## Proteins in serum-free conditioned medium of human DLD1 colorectal cancer cells (non-targeting CRISPR control) [1-283 of 566]

DLD1 is a human colorectal adenocarcinoma cell line. Cells carrying a non-targeting CRISPR control were washed and kept in serum-free medium for 48 hours. The medium was then cleared of debris and its proteins precipitated, so the sample holds what the cells released, whether secreted, shed on vesicles or leaked.

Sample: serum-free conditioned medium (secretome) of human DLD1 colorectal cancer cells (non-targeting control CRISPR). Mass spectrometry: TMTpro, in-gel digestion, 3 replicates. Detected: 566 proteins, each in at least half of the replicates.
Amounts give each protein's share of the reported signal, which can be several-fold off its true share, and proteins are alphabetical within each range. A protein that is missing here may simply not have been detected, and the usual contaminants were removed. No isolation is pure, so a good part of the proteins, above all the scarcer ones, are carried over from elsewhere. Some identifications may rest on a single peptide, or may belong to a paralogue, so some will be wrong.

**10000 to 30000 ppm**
ACTB (Actin, cytoplasmic 1)
AGRN (Agrin)
ENO1 (Alpha-enolase)
EZR (Ezrin)
FAT1 (Protocadherin Fat 1)
HSP90AA1 (Heat shock protein HSP 90-alpha)
HSP90AB1 (Heat shock protein HSP 90-beta)
HSPA8 (Heat shock cognate 71 kDa protein)
KRT8 (Keratin, type II cytoskeletal 8)
PDCD6IP (Programmed cell death 6-interacting protein)
PKM (Pyruvate kinase PKM)
TGFBI (Transforming growth factor-beta-induced protein ig-h3)
THBS1 (Thrombospondin-1)

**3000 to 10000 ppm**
ACTN4 (Alpha-actinin-4)
ALDOA (Fructose-bisphosphate aldolase A)
ANXA1 (Annexin A1)
ANXA2 (Annexin A2)
ANXA3 (Annexin A3)
APLP2 (Amyloid beta precursor like protein 2)
APP (Amyloid-beta precursor protein)
CANT1 (Soluble calcium-activated nucleotidase 1)
CCT6A (T-complex protein 1 subunit zeta)
CCT8 (T-complex protein 1 subunit theta)
CD9 (CD9 antigen)
CDH1 (Cadherin-1)
CFL1 (Cofilin-1)
CLSTN1 (Calsyntenin-1)
CLU (Clusterin)
COCH (Cochlin)
CST3 (Cystatin-C)
CTSD (Cathepsin D)
DSG2 (Desmoglein-2)
EEF1A1 (Elongation factor 1-alpha 1)
EEF2 (Elongation factor 2)
FASN (Fatty acid synthase)
FLNB (Filamin-B)
GAPDH (Glyceraldehyde-3-phosphate dehydrogenase)
GAS6 (Growth arrest-specific protein 6)
GPI (Glucose-6-phosphate isomerase)
HNRNPA1 (Heterogeneous nuclear ribonucleoprotein A1)
HSPA1B (Heat shock 70 kDa protein 1B)
HSPA5 (Endoplasmic reticulum chaperone BiP)
HSPG2 (Basement membrane-specific heparan sulfate proteoglycan core protein)
IDH1 (Isocitrate dehydrogenase [NADP] cytoplasmic)
KLK10 (Kallikrein-10)
KRT18 (Keratin, type I cytoskeletal 18)
KRT19 (Keratin, type I cytoskeletal 19)
LAMA5 (Laminin subunit alpha-5)
LAMB1 (Laminin subunit beta-1)
LAMC1 (Laminin subunit gamma-1)
LDHA (L-lactate dehydrogenase A chain)
LDHB (L-lactate dehydrogenase B chain)
LGALS3BP (Galectin-3-binding protein)
LMNA (Prelamin-A/C)
MAN1A1 (Mannosyl-oligosaccharide 1,2-alpha-mannosidase IA)
MDH1 (Malate dehydrogenase, cytoplasmic)
MDN1 (Midasin)
MYH9 (Myosin-9)
NCL (Nucleolin)
NPM1 (Nucleophosmin)
NUCB1 (Nucleobindin-1)
PCSK9 (Proprotein convertase subtilisin/kexin type 9)
PFN1 (Profilin-1)
PGAM1 (Phosphoglycerate mutase 1)
PGD (6-phosphogluconate dehydrogenase, decarboxylating)
PGK1 (Phosphoglycerate kinase 1)
PPIA (Peptidyl-prolyl cis-trans isomerase A)
PRDX1 (Peroxiredoxin-1)
PROS1 (Vitamin K-dependent protein S)
PSAT1 (Phosphoserine aminotransferase)
PTGFRN (Prostaglandin F2 receptor negative regulator)
QPCT (Glutaminyl-peptide cyclotransferase)
QSOX1 (Sulfhydryl oxidase 1)
SDCBP (Syntenin-1)
SDF4 (45 kDa calcium-binding protein)
SFN (14-3-3 protein sigma)
SPTAN1 (Spectrin alpha chain, non-erythrocytic 1)
TFRC (Transferrin receptor protein 1)
TGFB2 (Transforming growth factor beta-2 proprotein)
TINAGL1 (Tubulointerstitial nephritis antigen-like)
TKT (Transketolase)
TUBA1A (Tubulin alpha-1A chain)
TUBB4B (Tubulin beta-4B chain)
TWSG1 (Twisted gastrulation protein homolog 1)
UBA52 (Ubiquitin-ribosomal protein eL40 fusion protein)
VCL (Vinculin)
VCP (Transitional endoplasmic reticulum ATPase)
XRCC5 (X-ray repair cross-complementing protein 5)
XRCC6 (X-ray repair cross-complementing protein 6)
YWHAE (14-3-3 protein epsilon)
YWHAZ (14-3-3 protein zeta/delta)

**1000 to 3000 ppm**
ACLY (ATP-citrate synthase)
ACTR3 (Actin-related protein 3)
ADAM10 (Disintegrin and metalloproteinase domain-containing protein 10)
AHNAK (Neuroblast differentiation-associated protein AHNAK)
AK2 (Adenylate kinase 2, mitochondrial)
ANXA4 (Annexin A4)
ANXA5 (Annexin A5)
APEH (Acylamino-acid-releasing enzyme)
ATP1A1 (Sodium/potassium-transporting ATPase subunit alpha-1)
ATP6AP2 (Renin receptor)
B3GNT2 (N-acetyllactosaminide beta-1,3-N-acetylglucosaminyltransferase 2)
B4GALT1 (Beta-1,4-galactosyltransferase 1)
BCAM (Basal cell adhesion molecule)
BMP1 (Bone morphogenetic protein 1)
BMP4 (Bone morphogenetic protein 4)
BSG (Basigin)
CALR (Calreticulin)
CAND1 (Cullin-associated NEDD8-dissociated protein 1)
CAP1 (Adenylyl cyclase-associated protein 1)
CAPZB (F-actin-capping protein subunit beta)
CCT2 (T-complex protein 1 subunit beta)
CCT3 (T-complex protein 1 subunit gamma)
CCT4 (T-complex protein 1 subunit delta)
CCT5 (T-complex protein 1 subunit epsilon)
CD63 (CD63 antigen)
CEMIP (Cell migration-inducing and hyaluronan-binding protein)
CLIC1 (Chloride intracellular channel protein 1)
CLSTN3 (Calsyntenin-3)
CLTC (Clathrin heavy chain 1)
CTNNA1 (Catenin alpha-1)
CTNND1 (Catenin delta-1)
DAG1 (Dystroglycan 1)
DNAJB11 (DnaJ homolog subfamily B member 11)
DPYSL2 (Dihydropyrimidinase-related protein 2)
EEF1D (Elongation factor 1-delta)
EIF4A2 (Eukaryotic initiation factor 4A-II)
EIF5A (Eukaryotic translation initiation factor 5A-1)
F11R (Junctional adhesion molecule A)
FDPS (Farnesyl pyrophosphate synthase)
FGFBP1 (Fibroblast growth factor-binding protein 1)
FKBP4 (Peptidyl-prolyl cis-trans isomerase FKBP4)
FLNA (Filamin-A)
G6PD (Glucose-6-phosphate 1-dehydrogenase)
GANAB (Neutral alpha-glucosidase AB)
GGH (Gamma-glutamyl hydrolase)
GOT1 (Aspartate aminotransferase, cytoplasmic)
GPC1 (Glypican-1)
GRN (Progranulin)
GSN (Gelsolin)
GSTO1 (Glutathione S-transferase omega-1)
GSTP1 (Glutathione S-transferase P)
GTF2IRD2 (General transcription factor II-I repeat domain-containing protein 2A)
H4C1 (Histone H4)
HMGB2 (High mobility group protein B2)
HNRNPA2B1 (Heterogeneous nuclear ribonucleoproteins A2/B1)
HNRNPH1 (Heterogeneous nuclear ribonucleoprotein H)
HNRNPK (Heterogeneous nuclear ribonucleoprotein K)
HNRNPU (Heterogeneous nuclear ribonucleoprotein U)
HSP90B1 (Endoplasmin)
HSPA4 (Heat shock 70 kDa protein 4)
HSPB1 (Heat shock protein beta-1)
HSPD1 (60 kDa heat shock protein, mitochondrial)
ILF2 (Interleukin enhancer-binding factor 2)
ILF3 (Interleukin enhancer-binding factor 3)
IPO5 (Importin-5)
ITGA6 (Integrin alpha-6)
KIF23 (Kinesin-like protein KIF23)
KLK1 (Kallikrein-1)
KLK6 (Kallikrein-6)
LGALS3 (Galectin-3)
LMAN2 (Vesicular integral-membrane protein VIP36)
LRG1 (Leucine-rich alpha-2-glycoprotein)
LSR (Lipolysis-stimulated lipoprotein receptor)
MFGE8 (Lactadherin)
MTHFD1 (C-1-tetrahydrofolate synthase, cytoplasmic)
MUC5AC (Mucin-5AC)
NAMPT (Nicotinamide phosphoribosyltransferase)
NAP1L1 (Nucleosome assembly protein 1-like 1)
NAP1L4 (Nucleosome assembly protein 1-like 4)
NASP (Nuclear autoantigenic sperm protein)
NME2 (Nucleoside diphosphate kinase B)
NPNT (Nephronectin)
OLA1 (Obg-like ATPase 1)
P4HB (Protein disulfide-isomerase)
PA2G4 (Proliferation-associated protein 2G4)
PAICS (Bifunctional phosphoribosylaminoimidazole carboxylase/phosphoribosylaminoimidazole succinocarboxamide synthetase)
PARP1 (Poly [ADP-ribose] polymerase 1)
PCDH1 (Protocadherin-1)
PDIA3 (Protein disulfide-isomerase A3)
PDIA4 (Protein disulfide-isomerase A4)
PDIA6 (Protein disulfide-isomerase A6)
PEBP1 (Phosphatidylethanolamine-binding protein 1)
PLEC (Plectin)
PPA1 (Inorganic pyrophosphatase)
PPIB (Peptidyl-prolyl cis-trans isomerase B)
PRDX2 (Peroxiredoxin-2)
PRSS23 (Serine protease 23)
PSMA6 (Proteasome subunit alpha type-6)
PSMA7 (Proteasome subunit alpha type-7)
PSMB5 (Proteasome subunit beta type-5)
PTPRF (Receptor-type tyrosine-protein phosphatase F)
RAB1A (Ras-related protein Rab-1A)
RACGAP1 (Rac GTPase-activating protein 1)
RDX (Radixin)
RNPEP (Aminopeptidase B)
RPL10A (Large ribosomal subunit protein uL1)
RPLP0 (Large ribosomal subunit protein uL10)
SDC4 (Syndecan-4)
SELENBP1 (Methanethiol oxidase)
SERPINB1 (Leukocyte elastase inhibitor)
SERPINE2 (Glia-derived nexin)
SET (Protein SET)
SPINT1 (Kunitz-type protease inhibitor 1)
SPTBN1 (Spectrin beta chain, non-erythrocytic 1)
SRPX (Sushi repeat-containing protein SRPX)
SRSF1 (Serine/arginine-rich splicing factor 1)
SSB (Lupus La protein)
ST14 (Suppressor of tumorigenicity 14 protein)
STIP1 (Stress-induced-phosphoprotein 1)
SYNCRIP (Heterogeneous nuclear ribonucleoprotein Q)
TALDO1 (Transaldolase)
TARS1 (Threonine--tRNA ligase 1, cytoplasmic)
TCP1 (T-complex protein 1 subunit alpha)
TIMP1 (Metalloproteinase inhibitor 1)
TIMP2 (Metalloproteinase inhibitor 2)
TLN1 (Talin-1)
TPI1 (Triosephosphate isomerase)
TSPAN4 (Tetraspanin-4)
TUBA4A (Tubulin alpha-4A chain)
TUBB (Tubulin beta chain)
UBA1 (Ubiquitin-like modifier-activating enzyme 1)
UGDH (UDP-glucose 6-dehydrogenase)
XPO1 (Exportin-1)
YWHAB (14-3-3 protein beta/alpha)
YWHAG (14-3-3 protein gamma)

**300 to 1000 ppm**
ACTN1 (Alpha-actinin-1)
ADAM17 (Disintegrin and metalloproteinase domain-containing protein 17)
ADAM9 (Disintegrin and metalloproteinase domain-containing protein 9)
ANP32A (Acidic leucine-rich nuclear phosphoprotein 32 family member A)
ARF3 (ADP-ribosylation factor 3)
ARF4 (ADP-ribosylation factor 4)
BAZ2B (Bromodomain adjacent to zinc finger domain protein 2B)
BTD (Biotinidase)
CCT7 (T-complex protein 1 subunit eta)
CD81 (CD81 antigen)
CNDP2 (Cytosolic non-specific dipeptidase)
CS (Citrate synthase, mitochondrial)
CSTB (Cystatin-B)
CTNNB1 (Catenin beta-1)
DIP2B (Disco-interacting protein 2 homolog B)
DPP3 (Dipeptidyl peptidase 3)
ECM1 (Extracellular matrix protein 1)
EFNA1 (Ephrin-A1)
EPCAM (Epithelial cell adhesion molecule)
GDA (Guanine deaminase)
GLOD4 (Glyoxalase domain-containing protein 4)
GM2A (Ganglioside GM2 activator)
GNAI2 (Guanine nucleotide-binding protein G(i) subunit alpha-2)
GOLM1 (Golgi membrane protein 1)
H2BC21 (Histone H2B type 2-E)
HARS1 (Histidine--tRNA ligase, cytoplasmic)
HNRNPAB (Heterogeneous nuclear ribonucleoprotein A/B)
HPRT1 (Hypoxanthine-guanine phosphoribosyltransferase)
IGSF8 (Immunoglobulin superfamily member 8)
IL1RAP (Interleukin-1 receptor accessory protein)
ITGB1 (Integrin beta-1)
KLK11 (Kallikrein-11)
ME1 (NADP-dependent malic enzyme)
MINPP1 (Multiple inositol polyphosphate phosphatase 1)
NACA (Nascent polypeptide-associated complex subunit alpha)
NUDC (Nuclear migration protein nudC)
NUDT5 (ADP-sugar pyrophosphatase)
PCSK6 (Proprotein convertase subtilisin/kexin type 6)
PGLYRP2 (N-acetylmuramoyl-L-alanine amidase)
PPIC (Peptidyl-prolyl cis-trans isomerase C)
PSMB6 (Proteasome subunit beta type-6)
PSMC2 (26S proteasome regulatory subunit 7)
PSMC6 (26S proteasome regulatory subunit 10B)
PTK2B (Protein-tyrosine kinase 2-beta)
RAB11A (Ras-related protein Rab-11A)
RABL3 (Rab-like protein 3)
RACK1 (Small ribosomal subunit protein RACK1)
RUVBL1 (RuvB-like 1)
SEPTIN2 (Septin-2)
SERPINI1 (Neuroserpin)
SLC3A2 (Amino acid transporter heavy chain SLC3A2)
SOD1 (Superoxide dismutase [Cu-Zn])
ST13P4 (Putative protein FAM10A4)
U2AF2 (Splicing factor U2AF 65 kDa subunit)
UBE2K (Ubiquitin-conjugating enzyme E2 K)
YWHAH (14-3-3 protein eta)
YWHAQ (14-3-3 protein theta)

Basement-membrane and matrix proteins rank high, including agrin, perlecan (HSPG2), laminin chains, TGFBI and thrombospondin-1. Extracellular-vesicle markers such as CD9, PTGFRN and ALIX (PDCD6IP) also appear. Abundant cytoplasmic proteins like heat shock proteins, actin and glycolytic enzymes probably reach the medium in vesicles or from damaged cells, not by classical secretion.